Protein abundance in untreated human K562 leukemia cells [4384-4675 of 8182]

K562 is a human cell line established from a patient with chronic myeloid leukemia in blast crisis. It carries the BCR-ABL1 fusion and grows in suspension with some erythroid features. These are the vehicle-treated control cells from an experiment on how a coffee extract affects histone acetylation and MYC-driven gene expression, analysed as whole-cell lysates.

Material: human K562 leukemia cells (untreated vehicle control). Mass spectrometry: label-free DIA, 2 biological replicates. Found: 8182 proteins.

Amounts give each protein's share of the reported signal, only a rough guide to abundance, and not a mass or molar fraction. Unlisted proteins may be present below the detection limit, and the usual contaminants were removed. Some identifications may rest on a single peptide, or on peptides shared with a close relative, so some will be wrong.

| rank | gene | protein | abundance (ppm) | detected in |
| --- | --- | --- | --- | --- |
| 4384 | RRAGA | Ras-related GTP-binding protein A | 24 | 2/2 |
| 4385 | DCAF10 | DDB1- and CUL4-associated factor 10 | 24 | 2/2 |
| 4386 | NUCKS1 | Nuclear ubiquitous casein and cyclin-dependent kinase substrate 1 | 24 | 2/2 |
| 4387 | IQGAP3 | Ras GTPase-activating-like protein IQGAP3 | 24 | 2/2 |
| 4388 | POLK | DNA polymerase kappa | 24 | 2/2 |
| 4389 | ATF6 | Cyclic AMP-dependent transcription factor ATF-6 alpha | 24 | 2/2 |
| 4390 | VWA8 | von Willebrand factor A domain-containing protein 8 | 24 | 2/2 |
| 4391 | FURIN | Furin | 24 | 2/2 |
| 4392 | RCCD1 | RCC1 domain-containing protein 1 | 23 | 2/2 |
| 4393 | EXO1 | Exonuclease 1 | 23 | 2/2 |
| 4394 | NUB1 | NEDD8 ultimate buster 1 | 23 | 2/2 |
| 4395 | TRAF6 | TNF receptor-associated factor 6 | 23 | 2/2 |
| 4396 | ZFP36L2 | mRNA decay activator protein ZFP36L2 | 23 | 2/2 |
| 4397 | AVEN | Cell death regulator Aven | 23 | 2/2 |
| 4398 | IRAK1 | Interleukin-1 receptor-associated kinase 1 | 23 | 2/2 |
| 4399 | SSX2IP | Afadin- and alpha-actinin-binding protein | 23 | 2/2 |
| 4400 | DUS2 | tRNA-dihydrouridine(20) synthase [NAD(P)+]-like | 23 | 2/2 |
| 4401 | CACUL1 | CDK2-associated and cullin domain-containing protein 1 | 23 | 2/2 |
| 4402 | CCNT1 | Cyclin-T1 | 23 | 2/2 |
| 4403 | PKN2 | Serine/threonine-protein kinase N2 | 23 | 2/2 |
| 4404 | ZCCHC4 | rRNA N(6)-adenosine-methyltransferase ZCCHC4 | 23 | 2/2 |
| 4405 | DOCK9 | Dedicator of cytokinesis protein 9 | 23 | 2/2 |
| 4406 | AHCYL2 | Adenosylhomocysteinase 3 | 23 | 2/2 |
| 4407 | NFXL1 | NF-X1-type zinc finger protein NFXL1 | 23 | 2/2 |
| 4408 | ZNF319 | Zinc finger protein 319 | 23 | 2/2 |
| 4409 | NFRKB | Nuclear factor related to kappa-B-binding protein | 23 | 2/2 |
| 4410 | RBM33 | RNA-binding protein 33 | 23 | 2/2 |
| 4411 | ZCCHC7 | Zinc finger CCHC domain-containing protein 7 | 23 | 2/2 |
| 4412 | CCDC127 | Coiled-coil domain-containing protein 127 | 23 | 2/2 |
| 4413 | DNAJC1 | DnaJ homolog subfamily C member 1 | 23 | 2/2 |
| 4414 | LZIC | Protein LZIC | 23 | 2/2 |
| 4415 | TAF1 | Transcription initiation factor TFIID subunit 1 | 23 | 2/2 |
| 4416 | ACADSB | Short/branched chain specific acyl-CoA dehydrogenase, mitochondrial | 23 | 2/2 |
| 4417 | COG2 | Conserved oligomeric Golgi complex subunit 2 | 23 | 2/2 |
| 4418 | ABHD4 | (Lyso)-N-acylphosphatidylethanolamine lipase | 23 | 2/2 |
| 4419 | DAAM1 | Disheveled-associated activator of morphogenesis 1 | 23 | 2/2 |
| 4420 | LLGL2 | LLGL scribble cell polarity complex component 2 | 23 | 2/2 |
| 4421 | NME7 | Nucleoside diphosphate kinase homolog 7 | 23 | 2/2 |
| 4422 | TCN1 | Transcobalamin-1 | 23 | 2/2 |
| 4423 | EPM2AIP1 | EPM2A-interacting protein 1 | 23 | 2/2 |
| 4424 | DDX55 | ATP-dependent RNA helicase DDX55 | 23 | 2/2 |
| 4425 | ZNF512B | Zinc finger protein 512B | 23 | 2/2 |
| 4426 | MRFAP1 | MORF4 family-associated protein 1 | 23 | 2/2 |
| 4427 | EGR1 | Early growth response protein 1 | 23 | 2/2 |
| 4428 | PAX6 | Paired box protein Pax-6 | 23 | 2/2 |
| 4429 | TCAF1 | TRPM8 channel-associated factor 1 | 23 | 2/2 |
| 4430 | MINDY4 | Probable ubiquitin carboxyl-terminal hydrolase MINDY-4 | 23 | 2/2 |
| 4431 | BUD23 | 18S rRNA (guanine-N(7))-methyltransferase | 23 | 2/2 |
| 4432 | SNRPGP15/SNRPG | Putative small nuclear ribonucleoprotein G-like protein 15 | 23 | 2/2 |
| 4433 | RPLP1 | Large ribosomal subunit protein P1 | 23 | 2/2 |
| 4434 | EVI5 | Ecotropic viral integration site 5 protein homolog | 23 | 2/2 |
| 4435 | VPS36 | Vacuolar protein-sorting-associated protein 36 | 23 | 2/2 |
| 4436 | DSTN | Destrin | 23 | 2/2 |
| 4437 | IGF1R | Insulin-like growth factor 1 receptor | 23 | 2/2 |
| 4438 | WDR47 | WD repeat-containing protein 47 | 23 | 2/2 |
| 4439 | S100PBP | S100P-binding protein | 23 | 2/2 |
| 4440 | ATP2C1 | Calcium-transporting ATPase type 2C member 1 | 23 | 2/2 |
| 4441 | PPP1R12C | Protein phosphatase 1 regulatory subunit 12C | 23 | 2/2 |
| 4442 | ADA | Adenosine deaminase | 23 | 2/2 |
| 4443 | ZGRF1 | 5'-3' DNA helicase ZGRF1 | 23 | 2/2 |
| 4444 | DMWD | Dystrophia myotonica WD repeat-containing protein | 23 | 2/2 |
| 4445 | TRIM3 | Tripartite motif-containing protein 3 | 23 | 2/2 |
| 4446 | IFI35 | Interferon-induced 35 kDa protein | 23 | 2/2 |
| 4447 | FYCO1 | FYVE and coiled-coil domain-containing protein 1 | 23 | 2/2 |
| 4448 | CLN3 | Battenin | 23 | 2/2 |
| 4449 | NUDT3 | Diphosphoinositol polyphosphate phosphohydrolase 1 | 23 | 2/2 |
| 4450 | SIKE1 | Suppressor of IKBKE 1 | 23 | 2/2 |
| 4451 | PIM1 | Serine/threonine-protein kinase pim-1 | 23 | 2/2 |
| 4452 | FLAD1 | FAD synthase | 23 | 2/2 |
| 4453 | PDP1 | [Pyruvate dehydrogenase [acetyl-transferring]]-phosphatase 1, mitochondrial | 23 | 2/2 |
| 4454 | KRAS | GTPase KRas | 23 | 2/2 |
| 4455 | ECE1 | Endothelin-converting enzyme 1 | 23 | 2/2 |
| 4456 | NUP42 | Nucleoporin NUP42 | 23 | 2/2 |
| 4457 | CCDC88A | Girdin | 23 | 2/2 |
| 4458 | STRIP1 | Striatin-interacting protein 1 | 23 | 2/2 |
| 4459 | BTAF1 | TATA-binding protein-associated factor 172 | 23 | 2/2 |
| 4460 | PPP2R2D | Serine/threonine-protein phosphatase 2A 55 kDa regulatory subunit B delta isoform | 23 | 2/2 |
| 4461 | LRRC8A | Volume-regulated anion channel subunit LRRC8A | 23 | 2/2 |
| 4462 | ZNF200 | Zinc finger protein 200 | 23 | 2/2 |
| 4463 | POLR2F | DNA-directed RNA polymerases I, II, and III subunit RPABC2 | 23 | 2/2 |
| 4464 | MTHFD1L | Monofunctional C1-tetrahydrofolate synthase, mitochondrial | 23 | 2/2 |
| 4465 | SLC25A12 | Electrogenic aspartate/glutamate antiporter SLC25A12, mitochondrial | 23 | 2/2 |
| 4466 | SLC12A9 | Solute carrier family 12 member 9 | 23 | 2/2 |
| 4467 | FNIP1 | Folliculin-interacting protein 1 | 23 | 2/2 |
| 4468 | CALCOCO1 | Calcium-binding and coiled-coil domain-containing protein 1 | 23 | 2/2 |
| 4469 | PAGE1 | P antigen family member 1 | 22 | 2/2 |
| 4470 | FRA10AC1 | Protein FRA10AC1 | 22 | 2/2 |
| 4471 | PHACTR4 | Phosphatase and actin regulator 4 | 22 | 2/2 |
| 4472 | GEMIN4 | Gem-associated protein 4 | 22 | 2/2 |
| 4473 | ANKZF1 | tRNA endonuclease ANKZF1 | 22 | 2/2 |
| 4474 | ZNHIT6 | Box C/D snoRNA protein 1 | 22 | 2/2 |
| 4475 | PBRM1 | Protein polybromo-1 | 22 | 2/2 |
| 4476 | RUBCN | Run domain Beclin-1-interacting and cysteine-rich domain-containing protein | 22 | 2/2 |
| 4477 | NIBAN1 | Protein Niban 1 | 22 | 2/2 |
| 4478 | CEP120 | Centrosomal protein of 120 kDa | 22 | 2/2 |
| 4479 | ZNF562 | Zinc finger protein 562 | 22 | 2/2 |
| 4480 | HERC3 | Probable E3 ubiquitin-protein ligase HERC3 | 22 | 2/2 |
| 4481 | ARMC6 | Armadillo repeat-containing protein 6 | 22 | 2/2 |
| 4482 | CCDC22 | Coiled-coil domain-containing protein 22 | 22 | 2/2 |
| 4483 | FAM83H | Protein FAM83H | 22 | 2/2 |
| 4484 | ALKBH4 | Alpha-ketoglutarate-dependent dioxygenase alkB homolog 4 | 22 | 2/2 |
| 4485 | EXOC5 | Exocyst complex component 5 | 22 | 2/2 |
| 4486 | SLC16A1 | Monocarboxylate transporter 1 | 22 | 2/2 |
| 4487 | MAST2 | Microtubule-associated serine/threonine-protein kinase 2 | 22 | 2/2 |
| 4488 | QPRT | Nicotinate-nucleotide pyrophosphorylase [carboxylating] | 22 | 2/2 |
| 4489 | CASP9 | Caspase-9 | 22 | 2/2 |
| 4490 | HIBADH | 3-hydroxyisobutyrate dehydrogenase, mitochondrial | 22 | 2/2 |
| 4491 | ASCC2 | Activating signal cointegrator 1 complex subunit 2 | 22 | 2/2 |
| 4492 | CD44 | CD44 antigen | 22 | 2/2 |
| 4493 | RIOK3 | Serine/threonine-protein kinase RIO3 | 22 | 2/2 |
| 4494 | CDS2 | Phosphatidate cytidylyltransferase 2 | 22 | 2/2 |
| 4495 | B4GALT1 | Beta-1,4-galactosyltransferase 1 | 22 | 2/2 |
| 4496 | B3GLCT | Beta-1,3-glucosyltransferase | 22 | 2/2 |
| 4497 | MIX23 | Protein MIX23 | 22 | 2/2 |
| 4498 | GTF3C2 | General transcription factor 3C polypeptide 2 | 22 | 2/2 |
| 4499 | RBM3 | RNA-binding protein 3 | 22 | 2/2 |
| 4500 | SNX25 | Sorting nexin-25 | 22 | 2/2 |
| 4501 | HPS3 | BLOC-2 complex member HPS3 | 22 | 2/2 |
| 4502 | ZNF131 | Zinc finger protein 131 | 22 | 2/2 |
| 4503 | RPAP1 | RNA polymerase II-associated protein 1 | 22 | 2/2 |
| 4504 | RBAK | RB-associated KRAB zinc finger protein | 22 | 2/2 |
| 4505 | CEP162 | Centrosomal protein of 162 kDa | 22 | 2/2 |
| 4506 | NUSAP1 | Nucleolar and spindle-associated protein 1 | 22 | 2/2 |
| 4507 | TSEN2 | tRNA-splicing endonuclease subunit Sen2 | 22 | 2/2 |
| 4508 | RFXAP | Regulatory factor X-associated protein | 22 | 2/2 |
| 4509 | CENPI | Centromere protein I | 22 | 2/2 |
| 4510 | SERPINE1 | Plasminogen activator inhibitor 1 | 22 | 2/2 |
| 4511 | POP5 | Ribonuclease P/MRP protein subunit POP5 | 22 | 2/2 |
| 4512 | PIAS1 | E3 SUMO-protein ligase PIAS1 | 22 | 2/2 |
| 4513 | SUV39H1 | Histone-lysine N-methyltransferase SUV39H1 | 22 | 2/2 |
| 4514 | ZNF672 | Zinc finger protein 672 | 22 | 2/2 |
| 4515 | METTL16 | RNA N(6)-adenosine-methyltransferase METTL16 | 22 | 2/2 |
| 4516 | ATP5IF1 | ATPase inhibitor, mitochondrial | 22 | 2/2 |
| 4517 | SCAP | Sterol regulatory element-binding protein cleavage-activating protein | 22 | 2/2 |
| 4518 | CENPK | Centromere protein K | 22 | 2/2 |
| 4519 | HDAC3 | Histone deacetylase 3 | 22 | 2/2 |
| 4520 | AIDA | Axin interactor, dorsalization-associated protein | 22 | 2/2 |
| 4521 | PEX5 | Peroxisomal targeting signal 1 receptor | 22 | 2/2 |
| 4522 | ANKH | Mineralization regulator ANKH | 22 | 2/2 |
| 4523 | TCP11L1 | T-complex protein 11-like protein 1 | 22 | 2/2 |
| 4524 | WFIKKN2 | WAP, Kazal, immunoglobulin, Kunitz and NTR domain-containing protein 2 | 22 | 1/2 |
| 4525 | RNF187 | E3 ubiquitin-protein ligase RNF187 | 22 | 2/2 |
| 4526 | EXOSC4 | Exosome complex component RRP41 | 22 | 2/2 |
| 4527 | GLCCI1 | Glucocorticoid-induced transcript 1 protein | 22 | 2/2 |
| 4528 | ZC3H7A | Zinc finger CCCH domain-containing protein 7A | 22 | 2/2 |
| 4529 | BOD1L1 | Biorientation of chromosomes in cell division protein 1-like 1 | 22 | 2/2 |
| 4530 | SMURF1 | E3 ubiquitin-protein ligase SMURF1 | 22 | 2/2 |
| 4531 | HSD17B12 | Very-long-chain 3-oxoacyl-CoA reductase | 22 | 2/2 |
| 4532 | DNAJC16 | DnaJ homolog subfamily C member 16 | 22 | 2/2 |
| 4533 | LIN9 | Protein lin-9 homolog | 22 | 2/2 |
| 4534 | TAMM41 | Phosphatidate cytidylyltransferase, mitochondrial | 22 | 2/2 |
| 4535 | PAM | Peptidyl-glycine alpha-amidating monooxygenase | 22 | 2/2 |
| 4536 | LACTB | Serine beta-lactamase-like protein LACTB, mitochondrial | 22 | 2/2 |
| 4537 | MICAL1 | [F-actin]-monooxygenase MICAL1 | 22 | 2/2 |
| 4538 | CPNE8 | Copine-8 | 22 | 2/2 |
| 4539 | SMC6 | Structural maintenance of chromosomes protein 6 | 22 | 2/2 |
| 4540 | DNAJC5 | DnaJ homolog subfamily C member 5 | 22 | 2/2 |
| 4541 | FAM32A | Protein FAM32A | 22 | 2/2 |
| 4542 | ITGAV | Integrin alpha-V | 22 | 2/2 |
| 4543 | CSNK1D | Casein kinase I isoform delta | 22 | 2/2 |
| 4544 | RNASEH2A | Ribonuclease H2 subunit A | 22 | 2/2 |
| 4545 | RALGPS2 | Ras-specific guanine nucleotide-releasing factor RalGPS2 | 22 | 2/2 |
| 4546 | TOR2A | Torsin-2A | 22 | 2/2 |
| 4547 | SPPL2A | Signal peptide peptidase-like 2A | 22 | 2/2 |
| 4548 | MEX3A | RNA-binding protein MEX3A | 22 | 2/2 |
| 4549 | AKT1S1 | Proline-rich AKT1 substrate 1 | 22 | 2/2 |
| 4550 | CEP164 | Centrosomal protein of 164 kDa | 22 | 2/2 |
| 4551 | VPS45 | Vacuolar protein sorting-associated protein 45 | 22 | 2/2 |
| 4552 | SENP2 | Sentrin-specific protease 2 | 21 | 2/2 |
| 4553 | CASP2 | Caspase-2 | 21 | 2/2 |
| 4554 | IL18R1 | Interleukin-18 receptor 1 | 21 | 2/2 |
| 4555 | SGMS1 | Phosphatidylcholine:ceramide cholinephosphotransferase 1 | 21 | 2/2 |
| 4556 | PAPOLG | Poly(A) polymerase gamma | 21 | 2/2 |
| 4557 | AIMP2 | Aminoacyl tRNA synthase complex-interacting multifunctional protein 2 | 21 | 2/2 |
| 4558 | TUBGCP3 | Gamma-tubulin complex component 3 | 21 | 2/2 |
| 4559 | B3GNTL1 | Queuosine-tRNA galactosyltransferase | 21 | 2/2 |
| 4560 | UVRAG | UV radiation resistance-associated gene protein | 21 | 2/2 |
| 4561 | CCDC88C | Protein Daple | 21 | 2/2 |
| 4562 | FAM117A | Protein FAM117A | 21 | 2/2 |
| 4563 | TCF12 | Transcription factor 12 | 21 | 2/2 |
| 4564 | TBC1D16 | TBC1 domain family member 16 | 21 | 2/2 |
| 4565 | RGL2 | Ral guanine nucleotide dissociation stimulator-like 2 | 21 | 2/2 |
| 4566 | PLCG2 | 1-phosphatidylinositol 4,5-bisphosphate phosphodiesterase gamma-2 | 21 | 2/2 |
| 4567 | UBXN4 | UBX domain-containing protein 4 | 21 | 2/2 |
| 4568 | WDR24 | GATOR2 complex protein WDR24 | 21 | 2/2 |
| 4569 | NRDE2 | Nuclear exosome regulator NRDE2 | 21 | 2/2 |
| 4570 | SBF1 | Myotubularin-related protein 5 | 21 | 2/2 |
| 4571 | TMEM131L | Transmembrane protein 131-like | 21 | 2/2 |
| 4572 | FBXO46 | F-box only protein 46 | 21 | 2/2 |
| 4573 | LPIN3 | Phosphatidate phosphatase LPIN3 | 21 | 2/2 |
| 4574 | DEPDC5 | GATOR1 complex protein DEPDC5 | 21 | 2/2 |
| 4575 | SIPA1 | Signal-induced proliferation-associated protein 1 | 21 | 2/2 |
| 4576 | NSUN3 | tRNA (cytosine(34)-C(5))-methyltransferase, mitochondrial | 21 | 2/2 |
| 4577 | PMS1 | PMS1 protein homolog 1 | 21 | 2/2 |
| 4578 | PEX11B | Peroxisomal membrane protein 11B | 21 | 2/2 |
| 4579 | NCAPD3 | Condensin-2 complex subunit D3 | 21 | 2/2 |
| 4580 | SMC5 | Structural maintenance of chromosomes protein 5 | 21 | 2/2 |
| 4581 | PLTP | Phospholipid transfer protein | 21 | 1/2 |
| 4582 | RPL7L1 | Ribosomal protein uL30-like | 21 | 2/2 |
| 4583 | SLC20A1 | Sodium-dependent phosphate transporter 1 | 21 | 2/2 |
| 4584 | C5orf22 | UPF0489 protein C5orf22 | 21 | 2/2 |
| 4585 | RFX3 | Transcription factor RFX3 | 21 | 2/2 |
| 4586 | ZNF148 | Zinc finger protein 148 | 21 | 2/2 |
| 4587 | PLIN2 | Perilipin-2 | 21 | 2/2 |
| 4588 | SMARCA2 | SWI/SNF-related matrix-associated actin-dependent regulator of chromatin subfamily A member 2 | 21 | 2/2 |
| 4589 | INF2 | Inverted formin-2 | 21 | 2/2 |
| 4590 | NUDT4 | Diphosphoinositol polyphosphate phosphohydrolase 2 | 21 | 2/2 |
| 4591 | UBL4A | Ubiquitin-like protein 4A | 21 | 2/2 |
| 4592 | MIEF1 | Mitochondrial dynamics protein MIEF1 | 21 | 2/2 |
| 4593 | AGAP3 | Arf-GAP with GTPase, ANK repeat and PH domain-containing protein 3 | 21 | 2/2 |
| 4594 | SDE2 | Splicing regulator SDE2 | 21 | 2/2 |
| 4595 | BRD3 | Bromodomain-containing protein 3 | 21 | 2/2 |
| 4596 | TLK1 | Serine/threonine-protein kinase tousled-like 1 | 21 | 2/2 |
| 4597 | RBMXL1 | RNA binding motif protein, X-linked-like-1 | 21 | 2/2 |
| 4598 | ZGPAT | Zinc finger CCCH-type with G patch domain-containing protein | 21 | 2/2 |
| 4599 | MAP2K4 | Dual specificity mitogen-activated protein kinase kinase 4 | 21 | 2/2 |
| 4600 | TFAP2B | Transcription factor AP-2-beta | 21 | 2/2 |
| 4601 | STX12 | Syntaxin-12 | 21 | 2/2 |
| 4602 | MAPK12 | Mitogen-activated protein kinase 12 | 21 | 2/2 |
| 4603 | KATNA1 | Katanin p60 ATPase-containing subunit A1 | 21 | 2/2 |
| 4604 | TAB3 | TGF-beta-activated kinase 1 and MAP3K7-binding protein 3 | 21 | 2/2 |
| 4605 | ICE1 | Little elongation complex subunit 1 | 21 | 2/2 |
| 4606 | DIPK2A | Divergent protein kinase domain 2A | 21 | 2/2 |
| 4607 | ITPK1 | Inositol-tetrakisphosphate 1-kinase | 21 | 2/2 |
| 4608 | CEP290 | Centrosomal protein of 290 kDa | 21 | 2/2 |
| 4609 | DHX33 | ATP-dependent RNA helicase DHX33 | 21 | 2/2 |
| 4610 | EBAG9 | Receptor-binding cancer antigen expressed on SiSo cells | 21 | 2/2 |
| 4611 | METTL2B | tRNA N(3)-cytidine methyltransferase METTL2B | 21 | 2/2 |
| 4612 | B4GAT1 | Beta-1,4-glucuronyltransferase 1 | 21 | 2/2 |
| 4613 | AK4 | Adenylate kinase 4, mitochondrial | 21 | 2/2 |
| 4614 | HSPA13 | Heat shock 70 kDa protein 13 | 21 | 2/2 |
| 4615 | CNOT6 | CCR4-NOT transcription complex subunit 6 | 21 | 2/2 |
| 4616 | GTPBP3 | 5-taurinomethyluridine-[tRNA] synthase subunit GTPB3, mitochondrial | 21 | 2/2 |
| 4617 | LRSAM1 | E3 ubiquitin-protein ligase LRSAM1 | 21 | 2/2 |
| 4618 | SNRNP48 | U11/U12 small nuclear ribonucleoprotein 48 kDa protein | 21 | 2/2 |
| 4619 | CPEB4 | Cytoplasmic polyadenylation element-binding protein 4 | 21 | 2/2 |
| 4620 | EFR3A | Protein EFR3 homolog A | 21 | 2/2 |
| 4621 | BEND3 | BEN domain-containing protein 3 | 21 | 2/2 |
| 4622 | WWC2 | Protein WWC2 | 21 | 2/2 |
| 4623 | ANKRD13D | Ankyrin repeat domain-containing protein 13D | 21 | 2/2 |
| 4624 | ACTR10 | Actin-related protein 10 | 21 | 2/2 |
| 4625 | PELI2 | E3 ubiquitin-protein ligase pellino homolog 2 | 21 | 2/2 |
| 4626 | VGF | Neurosecretory protein VGF | 21 | 2/2 |
| 4627 | DIP2A | Disco-interacting protein 2 homolog A | 21 | 2/2 |
| 4628 | KANSL2 | KAT8 regulatory NSL complex subunit 2 | 21 | 2/2 |
| 4629 | SREBF2 | Sterol regulatory element-binding protein 2 | 21 | 2/2 |
| 4630 | NFE2 | Transcription factor NF-E2 45 kDa subunit | 20 | 2/2 |
| 4631 | SYF2 | Pre-mRNA-splicing factor SYF2 | 20 | 2/2 |
| 4632 | PATL1 | Protein PAT1 homolog 1 | 20 | 2/2 |
| 4633 | ENO3 | Beta-enolase | 20 | 2/2 |
| 4634 | TMEM33 | Transmembrane protein 33 | 20 | 2/2 |
| 4635 | SNAP47 | Synaptosomal-associated protein 47 | 20 | 2/2 |
| 4636 | TRIOBP | TRIO and F-actin-binding protein | 20 | 2/2 |
| 4637 | KIF3A | Kinesin-like protein KIF3A | 20 | 2/2 |
| 4638 | FAM234B | Protein FAM234B | 20 | 2/2 |
| 4639 | TBC1D24 | TBC1 domain family member 24 | 20 | 2/2 |
| 4640 | ANKRD40 | Ankyrin repeat domain-containing protein 40 | 20 | 2/2 |
| 4641 | POM121 | Nuclear envelope pore membrane protein POM 121 | 20 | 2/2 |
| 4642 | MAPK9 | Mitogen-activated protein kinase 9 | 20 | 2/2 |
| 4643 | ZCRB1 | Zinc finger CCHC-type and RNA-binding motif-containing protein 1 | 20 | 2/2 |
| 4644 | CAMLG | Guided entry of tail-anchored proteins factor CAMLG | 20 | 2/2 |
| 4645 | RACGAP1 | Rac GTPase-activating protein 1 | 20 | 2/2 |
| 4646 | DMTN | Dematin | 20 | 2/2 |
| 4647 | CRBN | Protein cereblon | 20 | 2/2 |
| 4648 | CHMP2B | Charged multivesicular body protein 2b | 20 | 2/2 |
| 4649 | BIRC2 | Baculoviral IAP repeat-containing protein 2 | 20 | 2/2 |
| 4650 | PAAT | ATPase PAAT | 20 | 2/2 |
| 4651 | GATA2 | Endothelial transcription factor GATA-2 | 20 | 2/2 |
| 4652 | KDSR | 3-ketodihydrosphingosine reductase | 20 | 2/2 |
| 4653 | ATP5MF | ATP synthase F(0) complex subunit f, mitochondrial | 20 | 2/2 |
| 4654 | GNAQ | Guanine nucleotide-binding protein G(q) subunit alpha | 20 | 2/2 |
| 4655 | RCC1L | RCC1-like G exchanging factor-like protein | 20 | 2/2 |
| 4656 | WIPI2 | WD repeat domain phosphoinositide-interacting protein 2 | 20 | 2/2 |
| 4657 | LIN7C | Protein lin-7 homolog C | 20 | 2/2 |
| 4658 | TMEM131 | Transmembrane protein 131 | 20 | 2/2 |
| 4659 | EEF1AKMT4 | EEF1A lysine methyltransferase 4 | 20 | 2/2 |
| 4660 | FAM83D | Protein FAM83D | 20 | 2/2 |
| 4661 | GPATCH2 | G patch domain-containing protein 2 | 20 | 2/2 |
| 4662 | BOLA2 | BolA-like protein 2 | 20 | 2/2 |
| 4663 | SUPT3H | Transcription initiation protein SPT3 homolog | 20 | 2/2 |
| 4664 | TUBGCP4 | Gamma-tubulin complex component 4 | 20 | 2/2 |
| 4665 | CRACR2A | EF-hand calcium-binding domain-containing protein 4B | 20 | 2/2 |
| 4666 | ATP5PF | ATP synthase peripheral stalk subunit F6, mitochondrial | 20 | 1/2 |
| 4667 | SLC30A5 | Proton-coupled zinc antiporter SLC30A5 | 20 | 2/2 |
| 4668 | EPB41L5 | Band 4.1-like protein 5 | 20 | 2/2 |
| 4669 | NDUFB8 | NADH dehydrogenase [ubiquinone] 1 beta subcomplex subunit 8, mitochondrial | 20 | 2/2 |
| 4670 | RMC1 | Regulator of MON1-CCZ1 complex | 20 | 2/2 |
| 4671 | WDR89 | WD repeat-containing protein 89 | 20 | 2/2 |
| 4672 | MICALL2 | MICAL-like protein 2 | 20 | 2/2 |
| 4673 | RALA | Ras-related protein Ral-A | 20 | 2/2 |
| 4674 | MTFR1 | Mitochondrial fission regulator 1 | 20 | 2/2 |
| 4675 | PPP2R5C | Serine/threonine-protein phosphatase 2A 56 kDa regulatory subunit gamma isoform | 20 | 2/2 |